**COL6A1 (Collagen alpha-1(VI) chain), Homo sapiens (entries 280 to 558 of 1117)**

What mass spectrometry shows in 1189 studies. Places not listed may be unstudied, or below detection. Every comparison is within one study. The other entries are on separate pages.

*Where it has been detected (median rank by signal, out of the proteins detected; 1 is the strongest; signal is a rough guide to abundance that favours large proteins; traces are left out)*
* bile duct | rank 540 of 2800 (2 studies, 51 to 1000)
* perirhinal cortex | rank 720 of 4900 (1 study)
* vitreous humor | rank 250 of 600 (4 studies, 130 to 400)
* THP-1 macrophages (Homo sapiens with Vaccinia virus) | rank 880 of 7200 (1 study)
* left ventricle myocardium | rank 540 of 2700 (3 studies, 46 to 790)
* U251 cells | rank 770 of 5400 (3 studies, 740 to 2200)
* pelvis | rank 770 of 5400 (1 study)
* cardiac organoids | rank 760 of 5200 (2 studies, 490 to 1000)
* vertebra bone marrow | rank 780 of 5400 (1 study)
* glioma stem cells | rank 890 of 7000 (3 studies, 640 to 1000)
* pelvis bone marrow | rank 790 of 5500 (1 study)
* synovial fluid | rank 190 of 310 (1 study)
* CD4+CCR6+ T cells | rank 770 of 5000 (1 study)
* spinal cord | rank 320 of 820 (1 study)
* brainstem | rank 700 of 4000 (1 study)
* cardiac microtissue | rank 640 of 3300 (1 study)
* sweat | rank 340 of 920 (2 studies)
* honeycomb cyst airway | rank 670 of 3500 (1 study)
* vertebral bone marrow | rank 320 of 760 (1 study)
* iPSC-derived astrocytes | rank 970 of 6800 (4 studies, 92 to 1100)
* olfactory neuroepithelial cells | rank 640 of 2900 (1 study)
* LPS141 cells | rank 960 of 6600 (1 study)
* lung airway cells | rank 460 of 1500 (1 study)
* pancreatic cancer cells | rank 950 of 6300 (3 studies, 900 to 3800)
* CA1 region of hippocampus | rank 880 of 5300 (1 study)
* esophageal epithelium | rank 620 of 2500 (1 study)
* differentiated neurons | rank 730 of 3200 (1 study)
* U-87 MG cells | rank 920 of 5200 (4 studies, 140 to 1100)
* OE19 cells | rank 740 of 3200 (1 study)
* prostate tumor xenograft | rank 500 of 1500 (1 study)
* H4 cells | rank 930 of 5100 (1 study)
* dermal interstitial fluid | rank 470 of 1300 (1 study)
* Ishikawa cells | rank 970 of 5400 (2 studies, 580 to 1300)
* MD55A3 cells | rank 1200 of 7700 (1 study)
* testis | rank 840 of 3900 (2 studies, 41 to 1600)
* liver endothelial cells | rank 1200 of 8400 (1 study)
* ReN-derived astrocytes | rank 660 of 2300 (1 study)
* premotor cortex | rank 830 of 3700 (1 study)
* monocyte-derived macrophages | rank 1000 of 5700 (3 studies, 73 to 3800)
* cerebellum | rank 840 of 3700 (3 studies, 660 to 1200)
* blood serum | rank 310 of 500 (2 studies, 300 to 320)
* osteosarcoma cells | rank 1200 of 7100 (1 study)
* embryoid bodies | rank 1200 of 7200 (1 study)
* blood plasma | rank 420 of 840 (7 studies, 210 to 490)
* LP-1 cells | rank 1300 of 8100 (1 study)
* saliva | rank 410 of 780 (6 studies, 280 to 550)
* HSMM-C3 cells | rank 950 of 4100 (1 study)
* myotubes | rank 750 of 2500 (3 studies, 140 to 900)
* PSN1 cells | rank 1400 of 8900 (1 study)
* right ventricle myocardium | rank 780 of 2600 (1 study)
* HPNE cells | rank 1100 of 4900 (1 study)
* cerebral organoids | rank 1100 of 5400 (9 studies, middle half 780 to 1600)
* diffuse intrinsic pontine glioma cells | rank 790 of 2600 (1 study)
* lymph node perfusate | rank 600 of 1500 (1 study)
* iPSC-derived cardiac cells | rank 1300 of 6800 (1 study)
* RH36 cells | rank 1000 of 4300 (1 study)
* astrocytes | rank 1000 of 4000 (3 studies, 300 to 1500)
* hippocampus | rank 1000 of 4200 (3 studies, 760 to 2200)
* THP-1 macrophages | rank 1200 of 5200 (6 studies, 700 to 2100)
* SK-MEL-2 cells | rank 1400 of 6600 (1 study)
* tear fluid | rank 880 of 2700 (6 studies, 500 to 1700)
* KYSE-270 cells | rank 1500 of 8300 (1 study)
* liver microtissues | rank 620 of 1300 (1 study)
* cholangiocytes | rank 1500 of 7500 (1 study)
* RD cells (Homo sapiens with Enterovirus A71) | rank 880 of 2600 (1 study)
* BT-549 cells | rank 1400 of 7000 (3 studies, 960 to 2300)
* H226 cells | rank 970 of 3100 (1 study)
* tear fluid and conjunctival cells | rank 580 of 1100 (1 study)
* drain fluid | rank 670 of 1500 (1 study)
* glioblastoma tumor | rank 980 of 3100 (1 study)
* induced neurons | rank 1400 of 6700 (4 studies, 1100 to 1800)
* AC16 cells | rank 1400 of 6500 (2 studies, 1400 to 1500)
* motor cortex | rank 990 of 3000 (1 study)
* GAMG cells | rank 1500 of 7000 (2 studies, 1400 to 1600)
* seminal plasma | rank 510 of 780 (1 study)
* semen | rank 650 of 1300 (2 studies, 460 to 830)
* AC16 cells (Homo sapiens with Severe acute respiratory syndrome coronavirus 2) | rank 1200 of 4400 (1 study)
* sputum | rank 790 of 1800 (3 studies, 430 to 810)
* gastric tumor tissue | rank 720 of 1500 (1 study)
* WPMY-1 cells | rank 1000 of 3100 (1 study)
* white matter | rank 1400 of 5200 (2 studies, 1300 to 1400)
* pancreatic stellate cells | rank 1000 of 2800 (2 studies, 710 to 1300)
* RD cells | rank 1700 of 7700 (2 studies, 1600 to 1900)
* endometrial stromal cells | rank 710 of 1300 (1 study)
* iPSC-derived cardiomyocytes | rank 1600 of 6100 (6 studies, 800 to 2800)
* myoblasts | rank 1000 of 2700 (2 studies, 620 to 1500)
* differentiated neural progenitor cells | rank 1600 of 5900 (1 study)
* pheochromocytoma cells | rank 1200 of 3600 (1 study)
* hepatocyte spheroids | rank 1200 of 3400 (2 studies, 1100 to 1300)
* kidney tubular epithelial cells | rank 2000 of 9200 (1 study)
* entorhinal cortex | rank 1500 of 4800 (1 study)
* mural thrombus | rank 900 of 1700 (1 study)
* iPSC-derived midbrain dopaminergic neurons | rank 1800 of 6800 (2 studies, 460 to 3100)
* KGN cells | rank 1400 of 4100 (3 studies, 670 to 2000)
* iPSC-derived macrophages | rank 2100 of 9100 (1 study)
* brainstem organoids | rank 1200 of 3000 (1 study)
* iPSC-derived astrocytes (Homo sapiens with JC polyomavirus) | rank 2000 of 7600 (1 study)
* iPSC-derived neurons | rank 1900 of 6900 (5 studies, 1200 to 4000)
* Ewing sarcoma xenograft tumors (Homo sapiens with Mus musculus) | rank 1700 of 5600 (1 study)
* lung microvascular endothelial cells | rank 1500 of 4600 (1 study)
* GSC456 glioblastoma stem cells | rank 1900 of 7000 (1 study)
* SNU-387 cells | rank 1900 of 6300 (2 studies, 1700 to 2100)
* iPSC-derived myoblasts | rank 1800 of 5700 (1 study)
* HFE cells | rank 980 of 1700 (1 study)
* HT-1080 cells | rank 2200 of 8500 (2 studies, 2200 to 2300)
* PC-3 and PC-3M cells | rank 1200 of 2600 (1 study)
* embryonic stem cells | rank 2000 of 6900 (5 studies, 1300 to 3400)
* hESC-derived organoids | rank 2100 of 7200 (1 study)
* glioblastoma stem cells | rank 1300 of 2900 (2 studies, 670 to 2000)
* SW1990 cells | rank 2100 of 7000 (1 study)
* thrombus | rank 1200 of 2300 (1 study)
* stem cell-derived islets | rank 1800 of 4700 (1 study)
* hepatocytes | rank 1600 of 4100 (5 studies, 1200 to 2400)
* granulosa cells | rank 1600 of 4000 (4 studies, 1400 to 2200)
* neural stem cells | rank 2400 of 8400 (2 studies, 1900 to 2900)
* myoblasts (Homo sapiens with Zika virus) | rank 1500 of 3300 (1 study)
* EBC-1 cells | rank 1900 of 5000 (2 studies, 1300 to 2400)
* SCC13 cells | rank 1700 of 4400 (1 study)
* intestinal epithelial cell monolayers | rank 2000 of 5500 (1 study)
* skin tumor | rank 2200 of 6500 (1 study)
* trophoblast stem cells | rank 1800 of 4400 (1 study)
* CHME3 cells | rank 1700 of 3800 (1 study)
* bronchoalveolar lavage fluid | rank 1600 of 3300 (2 studies, 440 to 2700)
* LX-2 cells | rank 2300 of 7300 (2 studies, 1700 to 2900)
* AsPC-1 cells | rank 2000 of 5300 (2 studies, 1900 to 2100)
* giant cell tumor of bone cells | rank 2300 of 7000 (1 study)
* iPSC-derived neural cells | rank 2500 of 8300 (1 study)
* iPSC-derived endothelial cells | rank 2300 of 6700 (1 study)
* PANC-1 and stellate cell co-culture | rank 1300 of 2200 (1 study)
* prefrontal cortex | rank 2600 of 8500 (1 study)
* frontal lobe | rank 1600 of 3000 (1 study)
* cortical organoids | rank 2000 of 4900 (3 studies, 1300 to 4100)
* coronary artery endothelial cells | rank 2000 of 4800 (2 studies, 1100 to 2900)
* iPSC-derived neuronal cells | rank 2600 of 7600 (1 study)
* HMC3 cells | rank 2700 of 8100 (2 studies, 1400 to 3900)
* SUM159PT cells | rank 2300 of 5600 (3 studies, 2100 to 2800)
* induced hepatocytes | rank 2300 of 5900 (1 study)
* brain organoids (Homo sapiens with Oropouche virus) | rank 2200 of 5200 (1 study)
* KBM-7 cells | rank 2700 of 7500 (1 study)
* dorsolateral prefrontal cortex | rank 1600 of 2800 (1 study)
* A-498 cells | rank 2700 of 7400 (1 study)
* THP-1 cells (Homo sapiens with Semliki Forest virus) | rank 2200 of 4900 (1 study)
* CD8+ T cells | rank 1600 of 2600 (1 study)
* Merkel cell carcinoma xenograft tumor (Homo sapiens with Mus musculus) | rank 3400 of 11000 (1 study)
* retinal pigment epithelium | rank 2700 of 7100 (1 study)
* LM2 cells | rank 2800 of 7400 (1 study)
* cerebral cortex | rank 2400 of 5500 (4 studies, 740 to 3600)
* U2OS cells | rank 2400 of 5400 (15 studies, middle half 2000 to 3100)
* substantia nigra | rank 2400 of 5000 (2 studies, 1900 to 2900)
* H1792 cells | rank 1800 of 2900 (1 study)
* MO3.13 cells | rank 1900 of 3200 (1 study)
* iPS cells | rank 2900 of 7100 (2 studies, 2200 to 3500)
* SW620 cells | rank 2900 of 7200 (1 study)
* patient-derived glioblastoma cells | rank 2200 of 4100 (1 study)
* EGI-1 cells | rank 2600 of 5800 (1 study)
* ERα-CALUX cells | rank 2300 of 4700 (1 study)
* NCI-H1568 cells | rank 2900 of 7200 (1 study)
* 22Rv1 cells | rank 2700 of 6100 (2 studies, 2100 to 3300)
* pancreatic cancer cell lines | rank 2000 of 3500 (1 study)
* CD4+ T cells | rank 1800 of 2700 (1 study)
* gastric cancer cell lines | rank 3000 of 7500 (1 study)
* Huh7 xenograft tumor (Homo sapiens with Mus musculus) | rank 2300 of 4400 (1 study)
* Caco-2 cells | rank 2900 of 6800 (3 studies, 300 to 4900)
* 451Lu cells | rank 2200 of 4000 (1 study)
* NT2-D1 cells | rank 2500 of 5000 (1 study)
* induced pluripotent stem cells | rank 3000 of 7500 (16 studies, middle half 2200 to 3700)
* WM239A cells | rank 3000 of 7200 (1 study)
* UPMM2 cells | rank 1900 of 3000 (1 study)
* prostate cancer organoids | rank 3000 of 7100 (1 study)
* pluripotent stem cell-derived neurons | rank 2300 of 4100 (1 study)
* THP-1 cells (Homo sapiens with Mycobacterium marinum) | rank 2000 of 3100 (1 study)
* enteroids | rank 2800 of 6300 (1 study)
* microglia | rank 3100 of 7200 (1 study)
* T24 cells | rank 2700 of 5700 (3 studies, 2000 to 3700)
* SK-N-SH cells (Homo sapiens with Severe acute respiratory syndrome coronavirus 2) | rank 2500 of 4600 (1 study)
* iPSC-derived midbrain progenitor cells | rank 3000 of 6700 (1 study)
* iPSC-derived retinal pigment epithelium | rank 3200 of 7600 (1 study)
* ChiPS4 cells | rank 2300 of 3900 (1 study)
* low-grade serous ovarian carcinoma cell lines | rank 2800 of 5500 (1 study)
* SK-N-SH cells | rank 2200 of 3300 (1 study)
* MDA-MB-231 cells | rank 3000 of 6300 (14 studies, middle half 1800 to 3500)
* BT-474 cells | rank 2600 of 4800 (1 study)
* T cells | rank 2400 of 4000 (1 study)
* pancreatic duct-like organoids | rank 2700 of 5200 (2 studies, 1900 to 3500)
* SCC61 cells | rank 2200 of 3300 (1 study)
* UPMM3 cells | rank 2200 of 3200 (1 study)
* SNU-423 cells | rank 3100 of 6600 (1 study)
* Ewing sarcoma cells | rank 3300 of 7300 (1 study)
* NCI-H929 cells | rank 3600 of 8500 (1 study)
* NB1 cells | rank 3600 of 8300 (2 studies, 3100 to 4000)
* SK-HEP-1 cells | rank 2400 of 3600 (1 study)
* lung endothelial cells | rank 3700 of 8500 (1 study)
* THP-1 cells | rank 2800 of 5100 (7 studies, 410 to 3900)
* MDA-MB-231-LM2 cells | rank 3000 of 5600 (1 study)
* macrophages | rank 2500 of 3900 (1 study)
* QH cells | rank 2400 of 3500 (1 study)
* SK-N-BE(2) cells | rank 3300 of 6600 (2 studies, 3300 to 3400)
* HLE-B3 cells | rank 2800 of 4600 (1 study)
* LS1034 cells | rank 3700 of 7900 (1 study)
* peripheral blood AML blasts | rank 3100 of 5500 (1 study)
* naive T cells | rank 3100 of 5400 (1 study)
* intermediate monocytes | rank 2700 of 4100 (1 study)
* MEL202 R625G-DEG cells | rank 3700 of 7900 (1 study)
* organotypic epidermis | rank 3400 of 6700 (1 study)
* MCF-7 cells | rank 3500 of 6900 (5 studies, 1200 to 4200)
* LNCaP AI cells | rank 3500 of 6700 (1 study)
* BLM cells | rank 3800 of 7700 (1 study)
* T47D cells | rank 3300 of 5800 (2 studies, 2600 to 4000)
* temporal cortex | rank 3000 of 4800 (2 studies, 2400 to 3600)
* frontal cortex | rank 2800 of 4100 (3 studies, 1000 to 4800)
* HepG2 cells | rank 3500 of 6500 (4 studies, 850 to 6600)
* neural progenitor cells | rank 3800 of 7500 (2 studies, 2900 to 4700)
* HAP1 cells | rank 3700 of 7100 (9 studies, middle half 3500 to 4000)
* HEK293 Flp-In cells | rank 4100 of 8400 (1 study)
* AML cells | rank 3600 of 6600 (1 study)
* peripheral blood leukemia cells | rank 3400 of 5600 (3 studies, 2500 to 3500)
* OPM-2 cells | rank 4000 of 8100 (1 study)
* NCI-H1975 cells | rank 4000 of 7900 (1 study)
* Calu-3 cells | rank 3900 of 7400 (2 studies, 3800 to 3900)
* H9 embryonic stem cells | rank 3000 of 4600 (1 study)
* HUVEC | rank 4100 of 8500 (3 studies, 3800 to 5100)
* H441 cells | rank 4000 of 7700 (2 studies, 3300 to 4600)
* luminal progenitor cells | rank 3400 of 5800 (1 study)
* MIA PaCa-2 cells | rank 3500 of 6100 (3 studies, 3100 to 3900)
* AML blasts | rank 3400 of 5800 (2 studies, 3000 to 3800)
* stem cell-derived cerebral organoids | rank 3400 of 5600 (1 study)
* KCNR cells | rank 4300 of 8700 (1 study)
* OVCAR-8 cells | rank 3800 of 6600 (1 study)
* HCT116 cells | rank 3700 of 6500 (16 studies, middle half 3200 to 4200)
* blood outgrowth endothelial cells | rank 4200 of 8300 (1 study)
* HEK293 cells | rank 3900 of 7100 (16 studies, middle half 3400 to 4300)
* endothelial colony forming cells | rank 4200 of 8300 (1 study)
* colon organoids | rank 4100 of 7400 (1 study)
* RKO cells | rank 4000 of 7000 (1 study)
* cervical squamous cell carcinoma cells | rank 3800 of 6300 (1 study)
* colorectal cancer organoids | rank 3800 of 6400 (1 study)
* LGG275 astrocytoma cells | rank 3500 of 5300 (1 study)
* memory T cells | rank 3600 of 5500 (1 study)
* ARPE-19 cells | rank 4400 of 8300 (1 study)
* Calu-3 cells (Homo sapiens with Severe acute respiratory syndrome coronavirus 2) | rank 4200 of 7400 (3 studies, 3600 to 4700)
* SW480 cells | rank 3700 of 5800 (3 studies, 3200 to 5300)
* cancer cell lines | rank 4000 of 6900 (2 studies, 4000 to 4100)
* HEK293T cells | rank 4100 of 7300 (15 studies, middle half 3400 to 4800)
* umbilical vein endothelial cells | rank 3900 of 6200 (2 studies)
* LM3 cells | rank 3600 of 5300 (1 study)
* QBI-293 cells | rank 4200 of 7000 (1 study)
* MFM223 and MDA-MB-231 cells | rank 4200 of 6900 (1 study)
* proximal tubular epithelial cells | rank 4000 of 6400 (1 study)
* KM12C cells | rank 4200 of 6800 (1 study)
* prostate cancer cells | rank 5000 of 9600 (1 study)
* SH-SY5Y cells | rank 4700 of 8600 (6 studies, 3500 to 5700)
* KM12SM cells | rank 4200 of 6700 (1 study)
* LNCaP cells | rank 4200 of 6700 (3 studies, 1200 to 4400)
* MV4-11 cells | rank 4300 of 6900 (2 studies, 2500 to 6000)
* A375 cells | rank 4000 of 6100 (9 studies, middle half 2400 to 4100)
* BE(2)-C cells | rank 4500 of 7400 (1 study)
* Huh7 cells | rank 4800 of 8500 (4 studies, 3000 to 6900)
* skin organoid epidermis | rank 4400 of 7100 (1 study)
* K029A cells | rank 4200 of 6300 (1 study)
* SKOV3-IP1 cells | rank 4200 of 6300 (1 study)
* GP2d cells | rank 4200 of 6200 (1 study)
* PANC-1 cells | rank 4800 of 8200 (2 studies, 3800 to 5900)
* cardiac endothelial cells | rank 4900 of 8400 (1 study)
* A2780 cells | rank 4600 of 7300 (1 study)
* MAST109 cells | rank 5200 of 8700 (1 study)
* Caco-2 cells (Homo sapiens with Severe acute respiratory syndrome coronavirus 2) | rank 4800 of 7400 (1 study)
* jejunal enteroids | rank 4700 of 6700 (1 study)
* iPSC-derived dopaminergic neurons | rank 5400 of 8800 (1 study)
* HT-29 cells | rank 4700 of 6800 (1 study)
* Mast97 cells | rank 5400 of 8700 (1 study)
* OV231 cells | rank 4900 of 7200 (1 study)
* aortic endothelial cells | rank 5400 of 8600 (1 study)
* trophectoderm-like cells | rank 5500 of 8600 (1 study)
* kidney endothelial cells | rank 5500 of 8500 (1 study)
* brain endothelial cells | rank 5500 of 8500 (1 study)
* Jurkat cells | rank 5200 of 7500 (1 study)
* Flp-In T-REx 293 cells | rank 5600 of 8300 (1 study)
* SK-MEL-28 cells | rank 6500 of 11000 (1 study)
* NCI-H660 cells | rank 6400 of 9500 (1 study)